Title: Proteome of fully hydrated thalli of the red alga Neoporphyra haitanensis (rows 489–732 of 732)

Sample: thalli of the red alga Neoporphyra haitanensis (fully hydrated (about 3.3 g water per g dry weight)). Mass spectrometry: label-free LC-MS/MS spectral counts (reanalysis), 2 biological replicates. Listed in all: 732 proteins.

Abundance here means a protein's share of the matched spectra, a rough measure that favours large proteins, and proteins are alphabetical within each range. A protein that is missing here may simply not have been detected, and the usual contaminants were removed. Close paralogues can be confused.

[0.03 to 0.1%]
glycine hydroxymethyltransferase (A0A344TB00); Mitogen-activated protein kinase 1 (A0A3G2FR01); Magnesium-protoporphyrin IX monomethyl ester [oxidative] cyclase (acsF); Acetylglutamate kinase (argB); ATP synthase epsilon chain, chloroplastic (atpE); Carbamoyl phosphate synthase small chain (carA); Mg-protoporphyrin IX chelatase (chlI); Cytochrome c oxidase subunit 2 (cox2); Ferredoxin-thioredoxin reductase, catalytic chain (ftrB); Uncharacterized protein (I4F81_000055); Uncharacterized protein (I4F81_000125); Uncharacterized protein (I4F81_000146); Uncharacterized protein (I4F81_000174); Uncharacterized protein (I4F81_000176); Uncharacterized protein (I4F81_000305); Uncharacterized protein (I4F81_000306); Uncharacterized protein (I4F81_000489); Uncharacterized protein (I4F81_000523); Uncharacterized protein (I4F81_000532); Uncharacterized protein (I4F81_000534); Uncharacterized protein (I4F81_000541); Uncharacterized protein (I4F81_000560); Uncharacterized protein (I4F81_000569).
Uncharacterized protein (I4F81_000651); Uncharacterized protein (I4F81_000658); Uncharacterized protein (I4F81_000811); Uncharacterized protein (I4F81_000844); Uncharacterized protein (I4F81_000893); Uncharacterized protein (I4F81_000981); Uncharacterized protein (I4F81_001047); Uncharacterized protein (I4F81_001071); Uncharacterized protein (I4F81_001083); Uncharacterized protein (I4F81_001095); Uncharacterized protein (I4F81_001115); Uncharacterized protein (I4F81_001120); Uncharacterized protein (I4F81_001126); Uncharacterized protein (I4F81_001130); Uncharacterized protein (I4F81_001145); Uncharacterized protein (I4F81_001231); Uncharacterized protein (I4F81_001388); Uncharacterized protein (I4F81_001431); Uncharacterized protein (I4F81_001454); Uncharacterized protein (I4F81_001481); Uncharacterized protein (I4F81_001563); Uncharacterized protein (I4F81_001572); Uncharacterized protein (I4F81_001673).
Uncharacterized protein (I4F81_001679); Uncharacterized protein (I4F81_001696); Uncharacterized protein (I4F81_001853); Uncharacterized protein (I4F81_001923); Uncharacterized protein (I4F81_001924); Uncharacterized protein (I4F81_001929); Uncharacterized protein (I4F81_001995); Uncharacterized protein (I4F81_002030); Uncharacterized protein (I4F81_002033); Uncharacterized protein (I4F81_002076); Uncharacterized protein (I4F81_002100); Uncharacterized protein (I4F81_002105); Uncharacterized protein (I4F81_002132); Uncharacterized protein (I4F81_002234); Uncharacterized protein (I4F81_002290); Uncharacterized protein (I4F81_002309); Uncharacterized protein (I4F81_002370); Uncharacterized protein (I4F81_002391); Uncharacterized protein (I4F81_002395); Uncharacterized protein (I4F81_002399); Uncharacterized protein (I4F81_002437); Uncharacterized protein (I4F81_002449); Uncharacterized protein (I4F81_002460).
Uncharacterized protein (I4F81_002549); Uncharacterized protein (I4F81_002716); Uncharacterized protein (I4F81_002756); Uncharacterized protein (I4F81_002785); Uncharacterized protein (I4F81_002947); Uncharacterized protein (I4F81_002965); Uncharacterized protein (I4F81_003035); Uncharacterized protein (I4F81_003136); Uncharacterized protein (I4F81_003285); Uncharacterized protein (I4F81_003338); Uncharacterized protein (I4F81_003461); Uncharacterized protein (I4F81_003525); Uncharacterized protein (I4F81_003587); Uncharacterized protein (I4F81_003593); Uncharacterized protein (I4F81_003711); Uncharacterized protein (I4F81_003735); Uncharacterized protein (I4F81_003795); Uncharacterized protein (I4F81_003827); Uncharacterized protein (I4F81_003858); Uncharacterized protein (I4F81_003864); Uncharacterized protein (I4F81_003867); Uncharacterized protein (I4F81_003947); Uncharacterized protein (I4F81_004005).
Uncharacterized protein (I4F81_004163); Uncharacterized protein (I4F81_004194); Uncharacterized protein (I4F81_004207); Uncharacterized protein (I4F81_004209); Uncharacterized protein (I4F81_004247); Uncharacterized protein (I4F81_004421); Uncharacterized protein (I4F81_004443); Uncharacterized protein (I4F81_004561); Uncharacterized protein (I4F81_004640); Uncharacterized protein (I4F81_004731); Uncharacterized protein (I4F81_004806); Uncharacterized protein (I4F81_004899); Uncharacterized protein (I4F81_004901); Uncharacterized protein (I4F81_004951); Uncharacterized protein (I4F81_005039); Uncharacterized protein (I4F81_005040); Uncharacterized protein (I4F81_005126); Uncharacterized protein (I4F81_005165); Uncharacterized protein (I4F81_005173); Uncharacterized protein (I4F81_005174); Uncharacterized protein (I4F81_005199); Uncharacterized protein (I4F81_005278); Uncharacterized protein (I4F81_005279).
Uncharacterized protein (I4F81_005322); Uncharacterized protein (I4F81_005324); Uncharacterized protein (I4F81_005355); Uncharacterized protein (I4F81_005374); Uncharacterized protein (I4F81_005482); Uncharacterized protein (I4F81_005502); Uncharacterized protein (I4F81_005528); Uncharacterized protein (I4F81_005530); Uncharacterized protein (I4F81_005600); Uncharacterized protein (I4F81_005644); Uncharacterized protein (I4F81_005665); Uncharacterized protein (I4F81_005763); Uncharacterized protein (I4F81_005769); Uncharacterized protein (I4F81_005996); Uncharacterized protein (I4F81_006006); Uncharacterized protein (I4F81_006044); Uncharacterized protein (I4F81_006110); Uncharacterized protein (I4F81_006119); Uncharacterized protein (I4F81_006313); Uncharacterized protein (I4F81_006391); Uncharacterized protein (I4F81_006554); Uncharacterized protein (I4F81_006577); Uncharacterized protein (I4F81_006651).
Uncharacterized protein (I4F81_006662); Uncharacterized protein (I4F81_006697); Uncharacterized protein (I4F81_006728); Uncharacterized protein (I4F81_006752); Uncharacterized protein (I4F81_006937); Uncharacterized protein (I4F81_006944); Uncharacterized protein (I4F81_006970); Uncharacterized protein (I4F81_007021); Uncharacterized protein (I4F81_007193); Uncharacterized protein (I4F81_007210); Uncharacterized protein (I4F81_007244); Uncharacterized protein (I4F81_007411); Uncharacterized protein (I4F81_007475); Uncharacterized protein (I4F81_007547); Uncharacterized protein (I4F81_007707); Uncharacterized protein (I4F81_007777); Uncharacterized protein (I4F81_007810); Uncharacterized protein (I4F81_007814); Uncharacterized protein (I4F81_007853); Uncharacterized protein (I4F81_008000); Uncharacterized protein (I4F81_008114); Uncharacterized protein (I4F81_008171); Uncharacterized protein (I4F81_008183).
Uncharacterized protein (I4F81_008211); Uncharacterized protein (I4F81_008265); Uncharacterized protein (I4F81_008329); Uncharacterized protein (I4F81_008438); Uncharacterized protein (I4F81_008555); Uncharacterized protein (I4F81_008568); Uncharacterized protein (I4F81_008614); Uncharacterized protein (I4F81_008715); Uncharacterized protein (I4F81_008736); Uncharacterized protein (I4F81_008956); Uncharacterized protein (I4F81_009052); Uncharacterized protein (I4F81_009061); Uncharacterized protein (I4F81_009066); Uncharacterized protein (I4F81_009127); Uncharacterized protein (I4F81_009227); Uncharacterized protein (I4F81_009287); Uncharacterized protein (I4F81_009291); Uncharacterized protein (I4F81_009352); Uncharacterized protein (I4F81_009400); Uncharacterized protein (I4F81_009402); Uncharacterized protein (I4F81_009482); Uncharacterized protein (I4F81_009487); Uncharacterized protein (I4F81_009539).
Uncharacterized protein (I4F81_009576); Uncharacterized protein (I4F81_009595); Uncharacterized protein (I4F81_009892); Uncharacterized protein (I4F81_010032); Uncharacterized protein (I4F81_010172); Uncharacterized protein (I4F81_010214); Uncharacterized protein (I4F81_010269); Uncharacterized protein (I4F81_010297); Uncharacterized protein (I4F81_010396); Uncharacterized protein (I4F81_010497); Uncharacterized protein (I4F81_010520); Uncharacterized protein (I4F81_010617); Uncharacterized protein (I4F81_010688); Uncharacterized protein (I4F81_010707); Uncharacterized protein (I4F81_010720); Uncharacterized protein (I4F81_010818); Uncharacterized protein (I4F81_010929); Uncharacterized protein (I4F81_011051); Uncharacterized protein (I4F81_011080); Uncharacterized protein (I4F81_011173); Uncharacterized protein (I4F81_011338); Uncharacterized protein (I4F81_011339); Uncharacterized protein (I4F81_011430).
Uncharacterized protein (I4F81_011502); Uncharacterized protein (I4F81_011669); Uncharacterized protein (I4F81_011991); Uncharacterized protein (I4F81_012101); Uncharacterized protein (I4F81_012111); Uncharacterized protein (I4F81_012116); Uncharacterized protein (I4F81_012192); Uncharacterized protein (I4F81_012281); Uncharacterized protein (I4F81_012427); Uncharacterized protein (I4F81_012464); Uncharacterized protein (I4F81_012515); Uncharacterized protein (I4F81_012550); Uncharacterized protein (I4F81_012558); Uncharacterized protein (I4F81_012604); Uncharacterized protein (I4F81_012614); Uncharacterized protein (I4F81_012620); Uncharacterized protein (I4F81_012651); Uncharacterized protein (I4F81_012758); Uncharacterized protein (I4F81_012767); Uncharacterized protein (I4F81_012795); Uncharacterized protein (I4F81_012807); Uncharacterized protein (I4F81_012833); Acetolactate synthase large subunit (ilvB).
Pyruvate dehydrogenase E1 component subunit beta (odpB); Glutaredoxin (ORF107); Photosystem I iron-sulfur center (psaC); Large ribosomal subunit protein uL29c (rpl29); Large ribosomal subunit protein bL31c (rpl31); Small ribosomal subunit protein uS12c (rps12); Small ribosomal subunit protein bS16c (rps16); Small ribosomal subunit protein uS9c (rps9); Trehalose-6-phosphate synthase (U3GP00); Probable ATP-dependent transporter ycf16 (ycf16); Photosystem I assembly protein Ycf3 (ycf3); Ymf39 (ymf39).

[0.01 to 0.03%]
Uncharacterized protein (I4F81_007655); Uncharacterized protein (I4F81_009653).